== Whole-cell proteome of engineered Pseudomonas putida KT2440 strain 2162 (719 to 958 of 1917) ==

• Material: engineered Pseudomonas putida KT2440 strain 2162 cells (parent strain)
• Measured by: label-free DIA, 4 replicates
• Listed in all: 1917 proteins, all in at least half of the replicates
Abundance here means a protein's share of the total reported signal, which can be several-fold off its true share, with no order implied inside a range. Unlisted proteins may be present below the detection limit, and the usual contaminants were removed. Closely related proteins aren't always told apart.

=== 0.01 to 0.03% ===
• algB, Alginate biosynthesis transcriptional regulatory protein AlgB
• algC, Phosphomannomutase/phosphoglucomutase
• algT, RNA polymerase sigma factor
• anr, Transcriptional regulator Anr
• apeB, Probable M18 family aminopeptidase 2
• argA, Amino-acid acetyltransferase
• argF, Ornithine carbamoyltransferase
• aruG, Arginine N-succinyltransferase
• astB, N-succinylarginine dihydrolase
• astD, N-succinylglutamate 5-semialdehyde dehydrogenase
• azoR2, FMN-dependent NADH:quinone oxidoreductase 2
• betA, Oxygen-dependent choline dehydrogenase
• bkdA2, 2-oxoisovalerate dehydrogenase, beta subunit
• braG, Branched-chain amino acid ABC transporter, ATP-binding protein
• ccmE, Cytochrome c-type biogenesis protein CcmE
• cmk, Cytidylate kinase
• coaBC, Phosphopantothenoylcysteine decarboxylase/phosphopantothenate--cysteine ligase
• codA, Cytosine deaminase
• csrA, Translational regulator CsrA
• cstA, Carbon starvation protein CstA
• cysG, Siroheme synthase
• czrR-1, DNA-binding response regulator CzrR
• dacB, D-alanyl-D-alanine carboxypeptidase
• dcd, dCTP deaminase
• def1, Peptide deformylase 1
• eda, 2-dehydro-3-deoxyphosphogluconate aldolase/4-hydroxy-2-oxoglutarate aldolase
• eutC, Ethanolamine ammonia-lyase small subunit
• fabF, 3-oxoacyl-[acyl-carrier-protein] synthase 2
• fadA, 3-ketoacyl-CoA thiolase
• fadAx, 3-ketoacyl-CoA thiolase
• fklB-1, Peptidyl-prolyl cis-trans isomerase
• fkpB, Peptidyl-prolyl cis-trans isomerase
• fmt, Methionyl-tRNA formyltransferase
• folD2, Bifunctional protein FolD 2
• folE1, GTP cyclohydrolase 1 1
• fruR, Fructose transport system repressor FruR
• ftsE, Cell division ABC transporter, ATP-binding protein FtsE
• gdhA, Glutamate dehydrogenase
• ggt-1, Gamma-glutamyltransferase
• glnD, Bifunctional uridylyltransferase/uridylyl-removing enzyme
• glpE, Thiosulfate sulfurtransferase GlpE
• glpK, Glycerol kinase
• gor, Glutathione reductase
• hemE, Uroporphyrinogen decarboxylase
• hemN, Coproporphyrinogen-III oxidase
• hmgA, Homogentisate 1,2-dioxygenase
• hrpA, ATP-dependent helicase HrpA
• hslO, 33 kDa chaperonin
• hslV, ATP-dependent protease subunit HslV
• hutH, Histidine ammonia-lyase
• hutU, Urocanate hydratase
• ihfA, Integration host factor subunit alpha
• ispH, 4-hydroxy-3-methylbut-2-enyl diphosphate reductase
• kdsB, 3-deoxy-manno-octulosonate cytidylyltransferase
• lepB, Signal peptidase I
• lpdV, Dihydrolipoyl dehydrogenase
• metZ, O-succinylhomoserine sulfhydrylase
• minE, Cell division topological specificity factor
• mmsA-1, Methylmalonate-semialdehyde dehydrogenase
• moaB-1, Molybdenum cofactor biosynthesis protein B
• msrA, Peptide methionine sulfoxide reductase MsrA
• mupP, N-acetylmuramic acid 6-phosphate phosphatase
• mvaB, Hydroxymethylglutaryl-CoA lyase
• nadC, Nicotinate-nucleotide pyrophosphorylase
• nagZ, Beta-hexosaminidase
• nspC, Carboxynorspermidine/carboxyspermidine decarboxylase
• nuoE, NADH dehydrogenase I, E subunit
• nusB, Transcription antitermination protein NusB
• omlA, Outer membrane protein assembly factor BamE
• paaH, 3-hydroxybutyryl-CoA dehydrogenase
• panB, 3-methyl-2-oxobutanoate hydroxymethyltransferase
• panC, Pantothenate synthetase
• pcaB, 3-carboxy-cis,cis-muconate cycloisomerase
• pcaK, 4-hydroxybenzoate transporter
• pfrA, Transcriptional regulator PfrA
• pgl, 6-phosphogluconolactonase
• phaJ1, Enoyl-CoA hydratase, R-specific
• pilH, Type IV pili response regulator PilH
• pip, Proline iminopeptidase
• ppnP, Pyrimidine/purine nucleoside phosphorylase
• PP_0018, TIGR04255 family protein
• PP_0085, DUF883 domain-containing protein
• PP_0091, Lipoprotein, putative
• PP_0127, Thiol:disulfide interchange protein
• PP_0140, Mce/MlaD domain-containing protein
• PP_0165, GGDEF domain protein
• PP_0178, Efflux transporter, membrane fusion protein, putative
• PP_0181, TIGR02647 family protein
• PP_0201, YbaK/aminoacyl-tRNA synthetase-associated domain-containing protein
• PP_0215, Response regulator
• PP_0294, Glycine betaine/L-proline ABC transporter, ATP-binding subunit
• PP_0296, Glycine betaine/L-proline ABC transporter, periplasmic binding protein
• PP_0321, L-threonine aldolase
• PP_0357, ACT domain protein
• PP_0412, Polyamine ABC transporter, periplasmic polyamine-binding protein
• PP_0428, HIT family protein
• PP_0591, Adenine deaminase
• PP_0596, Beta-alanine--pyruvate transaminase
• PP_0640, ATPase AAA-type core domain-containing protein
• PP_0658, Homocysteine S-methyltransferase family protein
• PP_0712, ADP/GDP-polyphosphate phosphotransferase
• PP_0759, Peptidase M48 domain-containing protein
• PP_0773, OmpA family protein
• PP_0805, Outer membrane efflux protein
• PP_0824, Phosphate ABC transporter, periplasmic phosphate-binding protein, putative
• PP_0855, Ancillary SecYEG translocon subunit
• PP_0858, Aminotransferase, class I
• PP_0859, Carbon-nitrogen hydrolase family protein
• PP_0868, Glycine betaine/carnitine/choline ABC transporter, ATP-binding protein, putative
• PP_0888, Response regulator
• PP_0893, ThiJ/PfpI family protein
• PP_0949, Nucleotide-binding protein PP_0949
• PP_0957, Arabinose 5-phosphate isomerase
• PP_1056, Iron-chelator utilization protein, putative
• PP_1060, Glutamate synthase, large subunit, putative
• PP_1068, Amino acid ABC transporter, ATP-binding protein
• PP_1069, Amino acid ABC transporter, permease protein
• PP_1070, Amino acid ABC transporter, permease protein
• PP_1099, Cold-shock domain family protein
• PP_1131, Outer membrane lipoprotein, putative
• PP_1184, Dienelactone hydrolase family protein
• PP_1235, AhpC/TSA family protein
• PP_1236, Glycine cleavage system transcriptional repressor, putative
• PP_1302, GTP cyclohydrolase 1 type 2 homolog
• PP_1352, Nucleotide-binding protein PP_1352
• PP_1353, Small-conductance mechanosensitive channel
• PP_1389, Oxaloacetate decarboxylase
• PP_1412, Enoyl-CoA hydratase/isomerase family protein
• PP_1418, Tricarboxylate transport protein TctC, putative
• PP_1476, YaeQ family protein
• PP_1510, Carboxyvinyl-carboxyphosphonate phosphorylmutase, putative
• PP_1588, Aminotransferase, class I
• PP_1616, D-isomer specific 2-hydroxyacid dehydrogenase family protein
• PP_1628, CinA domain protein
• PP_1646, Thioredoxin, putative
• PP_1661, Dehydrogenase subunit, putative
• PP_1666, DUF2066 domain-containing protein
• PP_1720, Alcohol dehydrogenase, zinc-containing
• PP_1756, DUF2059 domain-containing protein
• PP_1866, Phospho-2-dehydro-3-deoxyheptonate aldolase, class II
• PP_1872, Aminotransferase, class I
• PP_1895, ABC transporter, ATP-binding protein
• PP_1901, UPF0434 protein PP_1901
• PP_1908, Peptidase, putative
• PP_1910, Large ribosomal RNA subunit accumulation protein YceD
• PP_1983, Sensory box protein
• PP_2081, Putative phosphoenolpyruvate synthase regulatory protein
• PP_2121, Lipoprotein, putative
• PP_2131, ABC transporter, ATP-binding protein
• PP_2161, Chromosome partitioning protein ParA
• PP_2180, Aminotransferase, class III
• PP_2238, Peptidase, M24 family protein
• PP_2308, Acyl-CoA thioesterase II, putative
• PP_2309, Terminase
• PP_2331, Inactive transglutaminase fused to 7 transmembrane helices
• PP_2356, Phytochrome family protein, putative
• PP_2370, DUF934 domain-containing protein
• PP_2442, UPF0502 protein PP_2442
• PP_2507, Oxidoreductase, short-chain dehydrogenase/reductase family
• PP_2573, Glyoxalase family protein
• PP_2794, Oxidoreductase, short chain dehydrogenase/reductase family
• PP_2827, Alcohol dehydrogenase, zinc-containing
• PP_2933, Glutathione S-transferase family protein
• PP_3071, Acetoacetyl-CoA synthetase, putative
• PP_3108, Rhs-related protein
• PP_3157, Inositol monophosphatase family protein
• PP_3232, Acetyltransferase, GNAT family
• PP_3349, Major facilitator family transporter
• PP_3359, Hydroxycinnamic acid degradation regulator, putative
• PP_3491, Enoly-coenzyme A hydratase/isomerase family protein
• PP_3496, Endoribonuclease L-PSP
• PP_3644, Monooxygenase subunit, putative
• PP_3649, Transcriptional regulator, GntR family
• PP_3707, DUF6602 domain-containing protein
• PP_3742, Glutathione S-transferase family protein
• PP_3768, Shikimate 5-dehydrogenase/quinate 5-dehydrogenase family protein
• PP_3924, SCP2 domain-containing protein
• PP_4035, Transporter, NCS1 nucleoside transporter family
• PP_4054, DUF2934 domain-containing protein
• PP_4065, 3-methylcrotonyl-CoA carboxylase, beta subunit, putative
• PP_4147, Peptide ABC transporter, periplamic peptide-binding protein
• PP_4260, FixH family protein
• PP_4268, Nucleoid-associated protein PP_4268
• PP_4283, Transcriptional regulator, GntR family
• PP_4305, Periplasmic thiosulfate-binding protein
• PP_4364, Anti-sigma F factor antagonist, putative
• PP_4499, Sua5/YciO/YrdC/YwlC family protein
• PP_4504, LTXXQ domain protein
• PP_4570, Aspartyl/asparaginy/proline hydroxylase domain-containing protein
• PP_4602, Transcriptional regulator, AraC family
• PP_4619, Maleylacetoacetate isomerase, putative
• PP_4642, Cyclic diguanosine monophosphate-binding protein
• PP_4760, Alcohol dehydrogenase, zinc-containing
• PP_4776, Transcriptional regulator, AsnC family
• PP_4787, PhoH family protein
• PP_4802, UPF0250 protein PP_4802
• PP_4911, ABC-type transport auxiliary lipoprotein component domain-containing protein
• PP_4919, MutT/nudix family protein
• PP_4937, Toluene tolerance protein
• PP_4939, Glycosyltransferase family 2 protein
• PP_5055, Rhodanese domain protein
• PP_5084, Penicillin-binding protein
• PP_5154, Oxidoreductase, FAD-binding, putative
• PP_5196, Iron ABC transporter, periplasmic iron-binding protein, putative
• PP_5207, ABC transporter, ATP-binding protein/permease protein, putative
• PP_5210, Alcohol dehydrogenase, zinc-containing
• PP_5231, Hydrolase, haloacid dehalogenase-like family
• PP_5258, Aldehyde dehydrogenase family protein
• PP_5279, (S)-ureidoglycine aminohydrolase cupin domain-containing protein
• PP_5303, Endoribonuclease
• PP_5304, Lipoprotein, putative
• pqqC, Pyrroloquinoline-quinone synthase
• proC-2, Pyrroline-5-carboxylate reductase
• purK, N5-carboxyaminoimidazole ribonucleotide synthase
• purU-2, Formyltetrahydrofolate deformylase
• pyrE, Orotate phosphoribosyltransferase
• pyrF, Orotidine 5'-phosphate decarboxylase
• rbfA, Ribosome-binding factor A
• rhdA-2, Sulfurtransferase
• rimP, Ribosome maturation factor RimP
• rlmB, 23S rRNA (guanosine-2'-O-)-methyltransferase RlmB
• rpmH, Large ribosomal subunit protein bL34
• rsmH, Ribosomal RNA small subunit methyltransferase H
• selB, Selenocysteine-specific translation elongation factor
• selD, Selenide, water dikinase
• tesB, Acyl-CoA thioesterase II
• thiC, Phosphomethylpyrimidine synthase
• thiG, Thiazole synthase
• tolQ, Biopolymer transport protein TolQ
• trpD, Anthranilate phosphoribosyltransferase
• ttg2A, Toluene tolerance ABC efflux transporter, ATP-binding protein
• ubiF, 2-octaprenyl-3-methyl-6-methoxy-1,4-benzoquinol hydroxylase
• ubiG, Ubiquinone biosynthesis O-methyltransferase
• upp, Uracil phosphoribosyltransferase
• uvrD, DNA helicase
• xdhB, Xanthine dehydrogenase, XdhB subunit
• xpt, Xanthine phosphoribosyltransferase
• xthA, Exodeoxyribonuclease III
• ydiJ, D-2-hydroxyglutarate dehydrogenase
• zwf-3, Glucose-6-phosphate 1-dehydrogenase